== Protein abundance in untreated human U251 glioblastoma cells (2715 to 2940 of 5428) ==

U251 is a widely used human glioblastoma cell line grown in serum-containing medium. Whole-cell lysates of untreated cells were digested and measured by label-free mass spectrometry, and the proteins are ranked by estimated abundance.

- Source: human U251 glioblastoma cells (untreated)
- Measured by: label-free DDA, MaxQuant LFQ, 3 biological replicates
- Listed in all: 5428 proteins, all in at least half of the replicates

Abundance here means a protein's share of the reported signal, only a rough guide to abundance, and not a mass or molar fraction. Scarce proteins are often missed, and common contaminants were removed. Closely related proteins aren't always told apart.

2715. UHRF1 – E3 ubiquitin-protein ligase UHRF1 [Q96T88]	34 ppm
2716. MRPS6 – Small ribosomal subunit protein bS6m [P82932]	34 ppm
2717. UQCRQ – Cytochrome b-c1 complex subunit 8 [O14949]	34 ppm
2718. LGMN – Legumain [Q99538]	34 ppm
2719. GLA – Alpha-galactosidase A [P06280]	34 ppm
2720. ECD – Protein ecdysoneless homolog [O95905]	34 ppm
2721. POLR1A – DNA-directed RNA polymerase I subunit RPA1 [O95602]	34 ppm
2722. TTC9C – Tetratricopeptide repeat protein 9C [Q8N5M4]	34 ppm
2723. NDUFB11 – NADH dehydrogenase [ubiquinone] 1 beta subcomplex subunit 11, mitochondrial [Q9NX14]	34 ppm
2724. RBBP6 – E3 ubiquitin-protein ligase RBBP6 [Q7Z6E9]	34 ppm
2725. GOLM1 – Golgi membrane protein 1 [Q8NBJ4]	34 ppm
2726. SNAP23 – Synaptosomal-associated protein 23 [O00161]	34 ppm
2727. MAP2K4 – Dual specificity mitogen-activated protein kinase kinase 4 [P45985]	33 ppm
2728. YTHDF2 – YTH domain-containing family protein 2 [Q9Y5A9]	33 ppm
2729. CHMP6 – Charged multivesicular body protein 6 [Q96FZ7]	33 ppm
2730. FADS2 – Acyl-CoA 6-desaturase [O95864]	33 ppm
2731. FOXK1 – Forkhead box protein K1 [P85037]	33 ppm
2732. EXOSC5 – Exosome complex component RRP46 [Q9NQT4]	33 ppm
2733. POLB – DNA polymerase beta [P06746]	33 ppm
2734. PRRC1 – Protein PRRC1 [Q96M27]	33 ppm
2735. LRCH3 – DISP complex protein LRCH3 [Q96II8]	33 ppm
2736. STXBP1 – Syntaxin-binding protein 1 [P61764]	33 ppm
2737. SCAF8 – SR-related and CTD-associated factor 8 [Q9UPN6]	33 ppm
2738. EDC3 – Enhancer of mRNA-decapping protein 3 [Q96F86]	33 ppm
2739. PDGFRA – Platelet-derived growth factor receptor alpha [P16234]	33 ppm
2740. PHLDB1 – Pleckstrin homology-like domain family B member 1 [Q86UU1]	33 ppm
2741. MOSPD2 – Motile sperm domain-containing protein 2 [Q8NHP6]	33 ppm
2742. CHTOP – Chromatin target of PRMT1 protein [Q9Y3Y2]	33 ppm
2743. MPHOSPH10 – U3 small nucleolar ribonucleoprotein protein MPP10 [O00566]	33 ppm
2744. UBL5 – Ubiquitin-like protein 5 [Q9BZL1]	33 ppm
2745. APOOL – MICOS complex subunit MIC27 [Q6UXV4]	33 ppm
2746. ARHGAP35 – Rho GTPase-activating protein 35 [Q9NRY4]	33 ppm
2747. SMYD5 – Protein-lysine N-trimethyltransferase SMYD5 [Q6GMV2]	33 ppm
2748. PPIL3 – Peptidyl-prolyl cis-trans isomerase-like 3 [Q9H2H8]	33 ppm
2749. G6PC3 – Glucose-6-phosphatase 3 [Q9BUM1]	33 ppm
2750. SCAMP2 – Secretory carrier-associated membrane protein 2 [O15127]	33 ppm
2751. CD99L2 – CD99 antigen-like protein 2 [Q8TCZ2]	33 ppm
2752. GTF3C1 – General transcription factor 3C polypeptide 1 [Q12789]	33 ppm
2753. PIGK – GPI-anchor transamidase [Q92643]	33 ppm
2754. NTMT1 – N-terminal Xaa-Pro-Lys N-methyltransferase 1 [Q9BV86]	33 ppm
2755. SREK1 – Splicing regulatory glutamine/lysine-rich protein 1 [Q8WXA9]	33 ppm
2756. SGSH – N-sulphoglucosamine sulphohydrolase [P51688]	33 ppm
2757. SUZ12 – Polycomb protein SUZ12 [Q15022]	33 ppm
2758. EMC3 – ER membrane protein complex subunit 3 [Q9P0I2]	33 ppm
2759. NUP37 – Nucleoporin Nup37 [Q8NFH4]	32 ppm
2760. TCIRG1 – V-type proton ATPase 116 kDa subunit a 3 [Q13488]	32 ppm
2761. RABGGTA – Geranylgeranyl transferase type-2 subunit alpha [Q92696]	32 ppm
2762. ZC3HC1 – Zinc finger C3HC-type protein 1 [Q86WB0]	32 ppm
2763. MRPS16 – Small ribosomal subunit protein bS16m [Q9Y3D3]	32 ppm
2764. ANAPC7 – Anaphase-promoting complex subunit 7 [Q9UJX3]	32 ppm
2765. NDUFS5 – NADH dehydrogenase [ubiquinone] iron-sulfur protein 5 [O43920]	32 ppm
2766. RABGGTB – Geranylgeranyl transferase type-2 subunit beta [P53611]	32 ppm
2767. SRPK1 – SRSF protein kinase 1 [Q96SB4]	32 ppm
2768. EIF4G3 – Eukaryotic translation initiation factor 4 gamma 3 [O43432]	32 ppm
2769. CWF19L1 – CWF19-like protein 1 [Q69YN2]	32 ppm
2770. PWP2 – Periodic tryptophan protein 2 homolog [Q15269]	32 ppm
2771. RHOT2 – Mitochondrial Rho GTPase 2 [Q8IXI1]	32 ppm
2772. NXF1 – Nuclear RNA export factor 1 [Q9UBU9]	32 ppm
2773. AARS2 – Alanine--tRNA ligase, mitochondrial [Q5JTZ9]	32 ppm
2774. PDE4DIP – Myomegalin [Q5VU43]	32 ppm
2775. EXOSC3 – Exosome complex component RRP40 [Q9NQT5]	32 ppm
2776. RELCH – RAB11-binding protein RELCH [Q9P260]	32 ppm
2777. COQ9 – Ubiquinone biosynthesis protein COQ9, mitochondrial [O75208]	32 ppm
2778. CLCC1 – Chloride channel CLIC-like protein 1 [Q96S66]	32 ppm
2779. DHRS7 – Dehydrogenase/reductase SDR family member 7 [Q9Y394]	32 ppm
2780. TRIOBP – TRIO and F-actin-binding protein [Q9H2D6]	32 ppm
2781. FMR1 – Fragile X messenger ribonucleoprotein 1 [Q06787]	32 ppm
2782. SLC39A14 – Metal cation symporter ZIP14 [Q15043]	32 ppm
2783. WAPL – Wings apart-like protein homolog [Q7Z5K2]	32 ppm
2784. PAXX – Protein PAXX [Q9BUH6]	32 ppm
2785. LUZP1 – Leucine zipper protein 1 [Q86V48]	32 ppm
2786. MCC – Colorectal mutant cancer protein [P23508]	32 ppm
2787. ARMC10 – Armadillo repeat-containing protein 10 [Q8N2F6]	32 ppm
2788. CMTR1 – Cap-specific mRNA (nucleoside-2'-O-)-methyltransferase 1 [Q8N1G2]	32 ppm
2789. LSM4 – U6 snRNA-associated Sm-like protein LSm4 [Q9Y4Z0]	32 ppm
2790. DDX47 – Probable ATP-dependent RNA helicase DDX47 [Q9H0S4]	32 ppm
2791. NDUFA7 – NADH dehydrogenase [ubiquinone] 1 alpha subcomplex subunit 7 [O95182]	32 ppm
2792. ACOT13 – Acyl-coenzyme A thioesterase 13 [Q9NPJ3]	32 ppm
2793. GPNMB – Transmembrane glycoprotein NMB [Q14956]	32 ppm
2794. KDELR1 – ER lumen protein-retaining receptor 1 [P24390]	32 ppm
2795. KYAT3 – Kynurenine--oxoglutarate transaminase 3 [Q6YP21]	32 ppm
2796. GCLC – Glutamate--cysteine ligase catalytic subunit [P48506]	32 ppm
2797. SPCS3 – Signal peptidase complex subunit 3 [P61009]	32 ppm
2798. SLC27A4 – Long-chain fatty acid transport protein 4 [Q6P1M0]	32 ppm
2799. DIAPH2 – Protein diaphanous homolog 2 [O60879]	31 ppm
2800. CA9 – Carbonic anhydrase 9 [Q16790]	31 ppm
2801. CXADR – Coxsackievirus and adenovirus receptor [P78310]	31 ppm
2802. PAPOLA – Poly(A) polymerase alpha [P51003]	31 ppm
2803. LMO7 – LIM domain only protein 7 [Q8WWI1]	31 ppm
2804. MRI1 – Methylthioribose-1-phosphate isomerase [Q9BV20]	31 ppm
2805. LZIC – Protein LZIC [Q8WZA0]	31 ppm
2806. PAK1IP1 – p21-activated protein kinase-interacting protein 1 [Q9NWT1]	31 ppm
2807. RABEP2 – Rab GTPase-binding effector protein 2 [Q9H5N1]	31 ppm
2808. REPS1 – RalBP1-associated Eps domain-containing protein 1 [Q96D71]	31 ppm
2809. HDAC6 – Protein deacetylase HDAC6 [Q9UBN7]	31 ppm
2810. FAHD1 – Oxaloacetate tautomerase FAHD1, mitochondrial [Q6P587]	31 ppm
2811. VPS39 – Vam6/Vps39-like protein [Q96JC1]	31 ppm
2812. ERI3 – ERI1 exoribonuclease 3 [O43414]	31 ppm
2813. NQO2 – Ribosyldihydronicotinamide dehydrogenase [quinone] [P16083]	31 ppm
2814. SLC39A7 – Zinc transporter SLC39A7 [Q92504]	31 ppm
2815. SLC4A1AP – Kanadaptin [Q9BWU0]	31 ppm
2816. MINPP1 – Multiple inositol polyphosphate phosphatase 1 [Q9UNW1]	31 ppm
2817. RDH11 – Retinol dehydrogenase 11 [Q8TC12]	31 ppm
2818. NOL9 – Polynucleotide 5'-hydroxyl-kinase NOL9 [Q5SY16]	31 ppm
2819. H6PD – GDH/6PGL endoplasmic bifunctional protein [O95479]	31 ppm
2820. TBC1D15 – TBC1 domain family member 15 [Q8TC07]	31 ppm
2821. SMARCB1 – SWI/SNF-related matrix-associated actin-dependent regulator of chromatin subfamily B member 1 [Q12824]	31 ppm
2822. ARFGAP3 – ADP-ribosylation factor GTPase-activating protein 3 [Q9NP61]	31 ppm
2823. LSM3 – U6 snRNA-associated Sm-like protein LSm3 [P62310]	31 ppm
2824. GTF3C4 – General transcription factor 3C polypeptide 4 [Q9UKN8]	31 ppm
2825. ELMO2 – Engulfment and cell motility protein 2 [Q96JJ3]	31 ppm
2826. GALNS – N-acetylgalactosamine-6-sulfatase [P34059]	31 ppm
2827. PRPF31 – U4/U6 small nuclear ribonucleoprotein Prp31 [Q8WWY3]	31 ppm
2828. ARMT1 – Damage-control phosphatase ARMT1 [Q9H993]	31 ppm
2829. THUMPD1 – THUMP domain-containing protein 1 [Q9NXG2]	31 ppm
2830. DLGAP4 – Disks large-associated protein 4 [Q9Y2H0]	31 ppm
2831. POLR1E – DNA-directed RNA polymerase I subunit RPA49 [Q9GZS1]	31 ppm
2832. SEPTIN10 – Septin-10 [Q9P0V9]	31 ppm
2833. DAP – Death-associated protein 1 [P51397]	31 ppm
2834. DENND4C – DENN domain-containing protein 4C [Q5VZ89]	31 ppm
2835. RPS6KA1 – Ribosomal protein S6 kinase alpha-1 [Q15418]	31 ppm
2836. PANK4 – 4'-phosphopantetheine phosphatase [Q9NVE7]	31 ppm
2837. SERINC5 – Serine incorporator 5 [Q86VE9]	30 ppm
2838. CEP41 – Centrosomal protein of 41 kDa [Q9BYV8]	30 ppm
2839. GATAD2A – Transcriptional repressor p66-alpha [Q86YP4]	30 ppm
2840. PIP4K2B – Phosphatidylinositol 5-phosphate 4-kinase type-2 beta [P78356]	30 ppm
2841. OSBPL8 – Oxysterol-binding protein-related protein 8 [Q9BZF1]	30 ppm
2842. PRSS23 – Serine protease 23 [O95084]	30 ppm
2843. GPAA1 – GPI-anchor transamidase component GPAA1 [O43292]	30 ppm
2844. TELO2 – Telomere length regulation protein TEL2 homolog [Q9Y4R8]	30 ppm
2845. RPL7L1 – Ribosomal protein uL30-like [Q6DKI1]	30 ppm
2846. FUCA2 – Plasma alpha-L-fucosidase [Q9BTY2]	30 ppm
2847. UBE4B – Ubiquitin conjugation factor E4 B [O95155]	30 ppm
2848. EXOSC8 – Exosome complex component RRP43 [Q96B26]	30 ppm
2849. LZTFL1 – Leucine zipper transcription factor-like protein 1 [Q9NQ48]	30 ppm
2850. PRKAG1 – 5'-AMP-activated protein kinase subunit gamma-1 [P54619]	30 ppm
2851. SMARCE1 – SWI/SNF-related matrix-associated actin-dependent regulator of chromatin subfamily E member 1 [Q969G3]	30 ppm
2852. CNPY3 – Protein canopy homolog 3 [Q9BT09]	30 ppm
2853. TSG101 – Tumor susceptibility gene 101 protein [Q99816]	30 ppm
2854. KIF15 – Kinesin-like protein KIF15 [Q9NS87]	30 ppm
2855. GID8 – Glucose-induced degradation protein 8 homolog [Q9NWU2]	30 ppm
2856. TACO1 – Translational activator of cytochrome c oxidase 1 [Q9BSH4]	30 ppm
2857. SNX8 – Sorting nexin-8 [Q9Y5X2]	30 ppm
2858. DDX50 – ATP-dependent RNA helicase DDX50 [Q9BQ39]	30 ppm
2859. RRP9 – U3 small nucleolar RNA-interacting protein 2 [O43818]	30 ppm
2860. ATG9A – Autophagy-related protein 9A [Q7Z3C6]	30 ppm
2861. STAU2 – Double-stranded RNA-binding protein Staufen homolog 2 [Q9NUL3]	30 ppm
2862. RUFY3 – Protein RUFY3 [Q7L099]	30 ppm
2863. ITPR1 – Inositol 1,4,5-trisphosphate-gated calcium channel ITPR1 [Q14643]	30 ppm
2864. RPF2 – Ribosome production factor 2 homolog [Q9H7B2]	30 ppm
2865. RBM12B – RNA-binding protein 12B [Q8IXT5]	30 ppm
2866. MRPL23 – Large ribosomal subunit protein uL23m [Q16540]	30 ppm
2867. TRIR – Telomerase RNA component interacting RNase [Q9BQ61]	30 ppm
2868. PUM3 – Pumilio homolog 3 [Q15397]	30 ppm
2869. GM2A – Ganglioside GM2 activator [P17900]	30 ppm
2870. GLRX5 – Glutaredoxin-related protein 5, mitochondrial [Q86SX6]	30 ppm
2871. RBM15 – RNA-binding protein 15 [Q96T37]	30 ppm
2872. EXT2 – Exostosin-2 [Q93063]	30 ppm
2873. SRP19 – Signal recognition particle 19 kDa protein [P09132]	30 ppm
2874. MRPL53 – Large ribosomal subunit protein mL53 [Q96EL3]	30 ppm
2875. MRPL14 – Large ribosomal subunit protein uL14m [Q6P1L8]	30 ppm
2876. PTTG1IP – Pituitary tumor-transforming gene 1 protein-interacting protein [P53801]	30 ppm, found in 2 of 3
2877. PTN – Pleiotrophin [P21246]	30 ppm
2878. ALDH6A1 – Methylmalonate-semialdehyde/malonate-semialdehyde dehydrogenase [acylating], mitochondrial [Q02252]	30 ppm
2879. CDH4 – Cadherin-4 [P55283]	30 ppm
2880. MRPS35 – Small ribosomal subunit protein mS35 [P82673]	30 ppm
2881. MICOS10 – MICOS complex subunit MIC10 [Q5TGZ0]	30 ppm
2882. TTK – Dual specificity protein kinase TTK [P33981]	30 ppm
2883. TRA2A – Transformer-2 protein homolog alpha [Q13595]	30 ppm
2884. VPS52 – Vacuolar protein sorting-associated protein 52 homolog [Q8N1B4]	30 ppm
2885. PDK3 – [Pyruvate dehydrogenase (acetyl-transferring)] kinase isozyme 3, mitochondrial [Q15120]	30 ppm
2886. PEF1 – Peflin [Q9UBV8]	30 ppm
2887. APOO – MICOS complex subunit MIC26 [Q9BUR5]	30 ppm
2888. USP15 – Ubiquitin carboxyl-terminal hydrolase 15 [Q9Y4E8]	30 ppm
2889. KDM3B – Lysine-specific demethylase 3B [Q7LBC6]	30 ppm
2890. WFS1 – Wolframin [O76024]	30 ppm
2891. TRRAP – Transformation/transcription domain-associated protein [Q9Y4A5]	30 ppm
2892. MAP2K3 – Dual specificity mitogen-activated protein kinase kinase 3 [P46734]	30 ppm
2893. B3GAT3 – Galactosylgalactosylxylosylprotein 3-beta-glucuronosyltransferase 3 [O94766]	30 ppm
2894. FAM114A2 – Protein FAM114A2 [Q9NRY5]	29 ppm
2895. MIX23 – Protein MIX23 [Q4VC31]	29 ppm
2896. COMMD9 – COMM domain-containing protein 9 [Q9P000]	29 ppm
2897. OSTC – Oligosaccharyltransferase complex subunit OSTC [Q9NRP0]	29 ppm
2898. USP47 – Ubiquitin carboxyl-terminal hydrolase 47 [Q96K76]	29 ppm
2899. LTN1 – E3 ubiquitin-protein ligase listerin [O94822]	29 ppm
2900. PPWD1 – Peptidylprolyl isomerase domain and WD repeat-containing protein 1 [Q96BP3]	29 ppm
2901. MTX1 – Metaxin-1 [Q13505]	29 ppm
2902. CD58 – Lymphocyte function-associated antigen 3 [P19256]	29 ppm
2903. CNOT9 – CCR4-NOT transcription complex subunit 9 [Q92600]	29 ppm
2904. RER1 – Protein RER1 [O15258]	29 ppm
2905. CYP27A1 – Sterol 26-hydroxylase, mitochondrial [Q02318]	29 ppm
2906. POFUT2 – GDP-fucose protein O-fucosyltransferase 2 [Q9Y2G5]	29 ppm
2907. PPP2R1B – Serine/threonine-protein phosphatase 2A 65 kDa regulatory subunit A beta isoform [P30154]	29 ppm
2908. PPP4R2 – Serine/threonine-protein phosphatase 4 regulatory subunit 2 [Q9NY27]	29 ppm
2909. NDUFA6 – NADH dehydrogenase [ubiquinone] 1 alpha subcomplex subunit 6 [P56556]	29 ppm
2910. NBAS – NBAS subunit of NRZ tethering complex [A2RRP1]	29 ppm
2911. RNASET2 – Ribonuclease T2 [O00584]	29 ppm
2912. RSF1 – Remodeling and spacing factor 1 [Q96T23]	29 ppm
2913. EXOC8 – Exocyst complex component 8 [Q8IYI6]	29 ppm
2914. FADD – FAS-associated death domain protein [Q13158]	29 ppm
2915. ANO10 – Anoctamin-10 [Q9NW15]	29 ppm
2916. SERPINE2 – Glia-derived nexin [P07093]	29 ppm
2917. URM1 – Ubiquitin-related modifier 1 [Q9BTM9]	29 ppm
2918. EIF4E2 – Eukaryotic translation initiation factor 4E type 2 [O60573]	29 ppm
2919. TMEM30A – Cell cycle control protein 50A [Q9NV96]	29 ppm
2920. NUP58 – Nucleoporin p58/p45 [Q9BVL2]	29 ppm
2921. SNAPIN – SNARE-associated protein Snapin [O95295]	29 ppm
2922. ARMCX3 – Armadillo repeat-containing X-linked protein 3 [Q9UH62]	29 ppm
2923. DCAF1 – DDB1- and CUL4-associated factor 1 [Q9Y4B6]	29 ppm
2924. TGM2 – Protein-glutamine gamma-glutamyltransferase 2 [P21980]	29 ppm
2925. RANBP6 – Ran-binding protein 6 [O60518]	29 ppm
2926. TIA1 – Cytotoxic granule associated RNA binding protein TIA1 [P31483]	29 ppm
2927. SNX17 – Sorting nexin-17 [Q15036]	29 ppm
2928. PSME3IP1 – PSME3-interacting protein [Q9GZU8]	29 ppm
2929. JAM3 – Junctional adhesion molecule C [Q9BX67]	29 ppm
2930. ISCU – Iron-sulfur cluster assembly enzyme ISCU [Q9H1K1]	29 ppm
2931. CORO7 – Coronin-7 [P57737]	29 ppm
2932. CNOT10 – CCR4-NOT transcription complex subunit 10 [Q9H9A5]	29 ppm
2933. SUPV3L1 – ATP-dependent RNA helicase SUPV3L1, mitochondrial [Q8IYB8]	29 ppm
2934. TTC4 – Tetratricopeptide repeat protein 4 [O95801]	29 ppm
2935. LDHA – L-lactate dehydrogenase A chain [P00338]	28 ppm
2936. CHMP3 – Charged multivesicular body protein 3 [Q9Y3E7]	28 ppm
2937. RAB5A – Ras-related protein Rab-5A [P20339]	28 ppm
2938. CDC42BPA – Serine/threonine-protein kinase MRCK alpha [Q5VT25]	28 ppm
2939. STAT5B/STAT5A – Signal transducer and activator of transcription 5B [P51692]	28 ppm
2940. SAMD9 – Sterile alpha motif domain-containing protein 9 [Q5K651]	28 ppm